## Proteome of left ventricular myocardium from female human organ donors without heart disease (1 to 252 of 8087)

Midwall left ventricular tissue was taken from the hearts of adult women who were organ donors and had no history of heart disease. These hearts served as non-failing controls in a study of peripartum cardiomyopathy, a form of heart failure that starts around childbirth. Proteins were extracted from the whole tissue and measured by isobaric-tag mass spectrometry.

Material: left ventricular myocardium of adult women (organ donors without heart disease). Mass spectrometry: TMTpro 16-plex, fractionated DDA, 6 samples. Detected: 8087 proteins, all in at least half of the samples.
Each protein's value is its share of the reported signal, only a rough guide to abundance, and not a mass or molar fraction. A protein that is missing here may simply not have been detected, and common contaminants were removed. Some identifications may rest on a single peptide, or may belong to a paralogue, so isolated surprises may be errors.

Rank	Gene name	Name	Amount (%)
1	MYH7	Myosin-7	3.8
2	TTN	Titin	2.6
3	ALB	Albumin	2.3
4	MYL3	Myosin light chain 3	2.1
5	MB	Myoglobin	1.9
6	MYL2	Myosin regulatory light chain 2, ventricular/cardiac muscle isoform	1.6
7	MYBPC3	Myosin-binding protein C, cardiac-type	1.1
8	ATP5F1A	ATP synthase F(1) complex subunit alpha, mitochondrial	1.1
9	CKM	Creatine kinase M-type	1.1
10	TPM1	Tropomyosin alpha-1 chain	1.1
11	ACO2	Aconitate hydratase, mitochondrial	0.9
12	FABP3	Fatty acid-binding protein, heart	0.84
13	GAPDH	Glyceraldehyde-3-phosphate dehydrogenase	0.72
14	ATP5F1B	ATP synthase F(1) complex subunit beta, mitochondrial	0.65
15	FLNC	Filamin-C	0.61
16	AHNAK	Neuroblast differentiation-associated protein AHNAK	0.57
17	TNNT2	Troponin T, cardiac muscle	0.54
18	HBA1	Hemoglobin subunit alpha	0.53
19	IDH2	Isocitrate dehydrogenase [NADP], mitochondrial	0.52
20	CRYAB	Alpha-crystallin B chain	0.52
21	HBB	Hemoglobin subunit beta	0.5
22	GOT2	Aspartate aminotransferase, mitochondrial	0.5
23	MDH1	Malate dehydrogenase, cytoplasmic	0.47
24	SLC25A4	ADP/ATP translocase 1	0.46
25	TNNI3	Troponin I, cardiac muscle	0.45
26	HADHA	Trifunctional enzyme subunit alpha, mitochondrial	0.44
27	TNNC1	Troponin C, slow skeletal and cardiac muscles	0.44
28	MDH2	Malate dehydrogenase, mitochondrial	0.36
29	NNT	NAD(P) transhydrogenase, mitochondrial	0.35
30	CKMT2	Creatine kinase S-type, mitochondrial	0.34
31	HADHB	Trifunctional enzyme subunit beta, mitochondrial	0.34
32	MYOM2	Myomesin-2	0.34
33	TPI1	Triosephosphate isomerase	0.33
34	DYNC1H1	Cytoplasmic dynein 1 heavy chain 1	0.32
35	PGK1	Phosphoglycerate kinase 1	0.29
36	MYOM1	Myomesin-1	0.28
37	MT-CO2	Cytochrome c oxidase subunit 2	0.28
38	DMD	Dystrophin	0.28
39	PLEC	Plectin	0.27
40	SPTAN1	Spectrin alpha chain, non-erythrocytic 1	0.26
41	LDB3	LIM domain-binding protein 3	0.26
42	PKM	Pyruvate kinase PKM	0.26
43	ACAT1	Acetyl-CoA acetyltransferase, mitochondrial	0.25
44	XIRP1	Xin actin-binding repeat-containing protein 1	0.25
45	PRDX2	Peroxiredoxin-2	0.24
46	NDUFS1	NADH-ubiquinone oxidoreductase 75 kDa subunit, mitochondrial	0.24
47	ETFA	Electron transfer flavoprotein subunit alpha, mitochondrial	0.23
48	ATP5PD	ATP synthase peripheral stalk subunit d, mitochondrial	0.23
49	SERPINA1	Alpha-1-antitrypsin	0.23
50	LDHB	L-lactate dehydrogenase B chain	0.23
51	DLD	Dihydrolipoyl dehydrogenase, mitochondrial	0.23
52	OGDH	2-oxoglutarate dehydrogenase complex component E1	0.22
53	SDHA	Succinate dehydrogenase [ubiquinone] flavoprotein subunit, mitochondrial	0.22
54	HSPD1	60 kDa heat shock protein, mitochondrial	0.22
55	VCL	Vinculin	0.22
56	COX5A	Cytochrome c oxidase subunit 5A, mitochondrial	0.21
57	SUCLG2	Succinate--CoA ligase [GDP-forming] subunit beta, mitochondrial	0.21
58	RYR2	Ryanodine receptor 2	0.21
59	HSPB1	Heat shock protein beta-1	0.21
60	CS	Citrate synthase, mitochondrial	0.21
61	HSPA9	Stress-70 protein, mitochondrial	0.21
62	UQCRC1	Cytochrome b-c1 complex subunit 1, mitochondrial	0.21
63	TF	Serotransferrin	0.2
64	DES	Desmin	0.19
65	VDAC1	Non-selective voltage-gated ion channel VDAC1	0.19
66	SPTBN1	Spectrin beta chain, non-erythrocytic 1	0.19
67	SUCLA2	Succinate--CoA ligase [ADP-forming] subunit beta, mitochondrial	0.19
68	SOD2	Superoxide dismutase [Mn], mitochondrial	0.19
69	ACADVL	Very long-chain specific acyl-CoA dehydrogenase, mitochondrial	0.18
70	EEF2	Elongation factor 2	0.18
71	GPI	Glucose-6-phosphate isomerase	0.18
72	IMMT	MICOS complex subunit MIC60	0.18
73	PDHB	Pyruvate dehydrogenase E1 component subunit beta, mitochondrial	0.18
74	ACSL1	Long-chain-fatty-acid--CoA ligase 1	0.17
75	FH	Fumarate hydratase, mitochondrial	0.17
76	ANXA6	Annexin A6	0.17
77	MYH9	Myosin-9	0.17
78	C3	Complement C3	0.17
79	DSP	Desmoplakin	0.17
80	PRDX6	Peroxiredoxin-6	0.16
81	LRPPRC	Leucine-rich PPR motif-containing protein, mitochondrial	0.16
82	MAOB	Amine oxidase [flavin-containing] B	0.16
83	ACAA2	3-ketoacyl-CoA thiolase, mitochondrial	0.16
84	S100A1	Protein S100-A1	0.16
85	PEBP1	Phosphatidylethanolamine-binding protein 1	0.16
86	TUFM	Elongation factor Tu, mitochondrial	0.16
87	FLNA	Filamin-A	0.16
88	MAP4	Microtubule-associated protein 4	0.15
89	PDHA1	Pyruvate dehydrogenase E1 component subunit alpha, somatic form, mitochondrial	0.15
90	COX6B1	Cytochrome c oxidase subunit 6B1	0.15
91	ATP2A2	Sarcoplasmic/endoplasmic reticulum calcium ATPase 2	0.15
92	NEBL	Nebulette	0.15
93	OBSCN	Obscurin	0.15
94	NDUFV1	NADH dehydrogenase [ubiquinone] flavoprotein 1, mitochondrial	0.15
95	PGM1	Phosphoglucomutase-1	0.15
96	FGA	Fibrinogen alpha chain	0.15
97	VCP	Transitional endoplasmic reticulum ATPase	0.15
98	FHL2	Four and a half LIM domains protein 2	0.15
99	VIM	Vimentin	0.15
100	DECR1	2,4-dienoyl-CoA reductase [(3E)-enoyl-CoA-producing], mitochondrial	0.14
101	FBN1	Fibrillin-1	0.14
102	UGP2	UTP--glucose-1-phosphate uridylyltransferase	0.14
103	ETFB	Electron transfer flavoprotein subunit beta	0.14
104	ATP5PO	ATP synthase peripheral stalk subunit OSCP, mitochondrial	0.14
105	CYC1	Cytochrome c1, heme protein, mitochondrial	0.14
106	ACADM	Medium-chain specific acyl-CoA dehydrogenase, mitochondrial	0.14
107	GOT1	Aspartate aminotransferase, cytoplasmic	0.14
108	COL6A3	Collagen alpha-3(VI) chain	0.14
109	NDUFA9	NADH dehydrogenase [ubiquinone] 1 alpha subcomplex subunit 9, mitochondrial	0.14
110	HADH	Hydroxyacyl-coenzyme A dehydrogenase, mitochondrial	0.14
111	LMNA	Prelamin-A/C	0.14
112	AFG3L2	Mitochondrial inner membrane m-AAA protease component AFG3L2	0.14
113	ACTN2	Alpha-actinin-2	0.13
114	TLN1	Talin-1	0.13
115	PLIN4	Perilipin-4	0.13
116	COX5B	Cytochrome c oxidase subunit 5B, mitochondrial	0.13
117	HSPA8	Heat shock cognate 71 kDa protein	0.13
118	SLC25A3	Solute carrier family 25 member 3	0.13
119	MYH6	Myosin-6	0.13
120	PYGB	Glycogen phosphorylase, brain form	0.13
121	COX4I1	Cytochrome c oxidase subunit 4 isoform 1, mitochondrial	0.12
122	AIFM1	Apoptosis-inducing factor 1, mitochondrial	0.12
123	OXCT1	Succinyl-CoA:3-ketoacid coenzyme A transferase 1, mitochondrial	0.12
124	UQCRC2	Cytochrome b-c1 complex subunit 2, mitochondrial	0.12
125	OPA1	Dynamin-like GTPase OPA1, mitochondrial	0.12
126	PARK7	Parkinson disease protein 7	0.12
127	DLAT	Dihydrolipoyllysine-residue acetyltransferase component of pyruvate dehydrogenase complex, mitochondrial	0.12
128	CSRP3	Cysteine and glycine-rich protein 3	0.12
129	P4HB	Protein disulfide-isomerase	0.12
130	AGL	Glycogen debranching enzyme	0.11
131	HSPA5	Endoplasmic reticulum chaperone BiP	0.11
132	CANX	Calnexin	0.11
133	ECHS1	Enoyl-CoA hydratase, mitochondrial	0.11
134	NDUFS2	NADH dehydrogenase [ubiquinone] iron-sulfur protein 2, mitochondrial	0.11
135	PFKM	ATP-dependent 6-phosphofructokinase, muscle type	0.11
136	HK1	Hexokinase-1	0.11
137	SDHB	Succinate dehydrogenase [ubiquinone] iron-sulfur subunit, mitochondrial	0.11
138	CASQ2	Calsequestrin-2	0.11
139	UQCRB	Cytochrome b-c1 complex subunit 7	0.11
140	ATP5PB	ATP synthase peripheral stalk subunit b, mitochondrial	0.11
141	ALDH2	Aldehyde dehydrogenase, mitochondrial	0.11
142	A2M	Alpha-2-macroglobulin	0.11
143	NDUFA6	NADH dehydrogenase [ubiquinone] 1 alpha subcomplex subunit 6	0.11
144	CHCHD3	MICOS complex subunit MIC19	0.1
145	UBA1	Ubiquitin-like modifier-activating enzyme 1	0.1
146	HSDL2	Hydroxysteroid dehydrogenase-like protein 2	0.1
147	GSN	Gelsolin	0.1
148	LAMA2	Laminin subunit alpha-2	0.1
149	ENO1	Alpha-enolase	0.1
150	STIP1	Stress-induced-phosphoprotein 1	0.099
151	CTSD	Cathepsin D	0.099
152	ANXA5	Annexin A5	0.098
153	DBT	Lipoamide acyltransferase component of branched-chain alpha-keto acid dehydrogenase complex, mitochondrial	0.098
154	PSAP	Prosaposin	0.096
155	MYOM3	Myomesin-3	0.096
156	SRL	Sarcalumenin	0.095
157	TGM2	Protein-glutamine gamma-glutamyltransferase 2	0.094
158	CKB	Creatine kinase B-type	0.093
159	APOA1	Apolipoprotein A-I	0.093
160	DYSF	Dysferlin	0.092
161	IARS2	Isoleucine--tRNA ligase, mitochondrial	0.091
162	ETFDH	Electron transfer flavoprotein-ubiquinone oxidoreductase, mitochondrial	0.091
163	MYH11	Myosin-11	0.091
164	TNS1	Tensin-1	0.09
165	NACA		0.09
166	NEXN	Nexilin	0.09
167	NRAP	Nebulin-related-anchoring protein	0.089
168	FHL1	Four and a half LIM domains protein 1	0.089
169	VDAC3	Non-selective voltage-gated ion channel VDAC3	0.088
170	TLN2	Talin-2	0.087
171	ACO1	Cytoplasmic aconitate hydratase	0.087
172	ECI2	Enoyl-CoA delta isomerase 2	0.086
173	CPT1B	Carnitine O-palmitoyltransferase 1, muscle isoform	0.086
174	HSPG2	Basement membrane-specific heparan sulfate proteoglycan core protein	0.085
175	PGAM2	Phosphoglycerate mutase 2	0.084
176	EHD2	EH domain-containing protein 2	0.083
177	HSPA4	Heat shock 70 kDa protein 4	0.083
178	ENO3	Beta-enolase	0.082
179	MSN	Moesin	0.081
180	KTN1	Kinectin	0.08
181	ALDH4A1	Delta-1-pyrroline-5-carboxylate dehydrogenase, mitochondrial	0.08
182	DLST	Dihydrolipoyllysine-residue succinyltransferase component of 2-oxoglutarate dehydrogenase complex, mitochondrial	0.08
183	SORBS2	Sorbin and SH3 domain-containing protein 2	0.08
184	NIBAN1	Protein Niban 1	0.079
185	FTH1	Ferritin heavy chain	0.079
186	NES	Nestin	0.079
187	CMYA5	Cardiomyopathy-associated protein 5	0.078
188	CPT2	Carnitine O-palmitoyltransferase 2, mitochondrial	0.078
189	LAMC1	Laminin subunit gamma-1	0.078
190	ASAH1	Acid ceramidase	0.078
191	EEF1A2	Elongation factor 1-alpha 2	0.078
192	ALDH6A1	Methylmalonate-semialdehyde/malonate-semialdehyde dehydrogenase [acylating], mitochondrial	0.077
193	COX6C	Cytochrome c oxidase subunit 6C	0.077
194	PDLIM5	PDZ and LIM domain protein 5	0.077
195	CAST	Calpastatin	0.076
196	UNC45B	Protein unc-45 homolog B	0.076
197	ANXA11	Annexin A11	0.076
198	UQCRQ	Cytochrome b-c1 complex subunit 8	0.076
199	ALDOC	Fructose-bisphosphate aldolase C	0.076
200	SMYD1	Histone-lysine N-methyltransferase SMYD1	0.075
201	CCT8	T-complex protein 1 subunit theta	0.075
202	CCT5	T-complex protein 1 subunit epsilon	0.074
203	TPM2	Tropomyosin beta chain	0.074
204	NDUFS4	NADH dehydrogenase [ubiquinone] iron-sulfur protein 4, mitochondrial	0.073
205	PRDX1	Peroxiredoxin-1	0.073
206	VDAC2	Non-selective voltage-gated ion channel VDAC2	0.073
207	ITGB1	Integrin beta-1	0.072
208	SPTB	Spectrin beta chain, erythrocytic	0.072
209	CLTC	Clathrin heavy chain 1	0.071
210	ADPRHL1	Inactive ADP-ribosyltransferase ARH2	0.071
211	CYB5R1	NADH-cytochrome b5 reductase 1	0.07
212	APOB	Apolipoprotein B-100	0.07
213	SLC25A12	Electrogenic aspartate/glutamate antiporter SLC25A12, mitochondrial	0.07
214	PFN1	Profilin-1	0.07
215	DST	Dystonin	0.069
216	NDUFA8	NADH dehydrogenase [ubiquinone] 1 alpha subcomplex subunit 8	0.069
217	GYS1	Glycogen [starch] synthase, muscle	0.069
218	PDHX	Pyruvate dehydrogenase protein X component, mitochondrial	0.069
219	PDCD6IP	Programmed cell death 6-interacting protein	0.067
220	CALR	Calreticulin	0.067
221	HSP90B1	Endoplasmin	0.067
222	CRAT	Carnitine O-acetyltransferase	0.066
223	PKP2	Plakophilin-2	0.066
224	GPD1L	Glycerol-3-phosphate dehydrogenase 1-like protein	0.066
225	FGG	Fibrinogen gamma chain	0.066
226	NDUFAB1	Acyl carrier protein, mitochondrial	0.065
227	EZR	Ezrin	0.065
228	NCL	Nucleolin	0.065
229	LDHA	L-lactate dehydrogenase A chain	0.065
230	NDUFA10	NADH dehydrogenase [ubiquinone] 1 alpha subcomplex subunit 10, mitochondrial	0.065
231	ECH1	Delta(3,5)-Delta(2,4)-dienoyl-CoA isomerase, mitochondrial	0.064
232	DNM1L	Dynamin-1-like protein	0.064
233	NDUFS7	NADH dehydrogenase [ubiquinone] iron-sulfur protein 7, mitochondrial	0.064
234	NDUFA4	Cytochrome c oxidase subunit NDUFA4	0.064
235	PHB1	Prohibitin 1	0.063
236	GSTK1	Glutathione S-transferase kappa 1	0.063
237	PYGM	Glycogen phosphorylase, muscle form	0.063
238	TMOD1	Tropomodulin-1	0.062
239	MYH8	Myosin-8	0.062
240	MYO1C	Unconventional myosin-Ic	0.062
241	ANK3	Ankyrin-3	0.062
242	EPRS1	Bifunctional glutamate/proline--tRNA ligase	0.061
243	SLMAP	Sarcolemmal membrane-associated protein	0.061
244	ATP5F1C	ATP synthase F(1) complex subunit gamma, mitochondrial	0.061
245	ALDH5A1	Succinate-semialdehyde dehydrogenase, mitochondrial	0.061
246	HSPB7	Heat shock protein beta-7	0.061
247	ANKRD2	Ankyrin repeat domain-containing protein 2	0.06
248	DPYSL2	Dihydropyrimidinase-related protein 2	0.06
249	GRHPR	Glyoxylate reductase/hydroxypyruvate reductase	0.06
250	TAGLN2	Transgelin-2	0.06
251	FABP5	Fatty acid-binding protein 5	0.06
252	CFL1	Cofilin-1	0.06

Sarcomere proteins (β-myosin heavy chain MYH7, titin, ventricular myosin light chains, cardiac myosin-binding protein C, tropomyosin), myoglobin and the creatine kinase shuttle rank highest, as expected for working cardiac muscle. Many mitochondrial enzymes of oxidative phosphorylation, the TCA cycle and fatty acid oxidation also rank near the top. Albumin, haemoglobin and alpha-1-antitrypsin are abundant because heart tissue retains blood and interstitial plasma.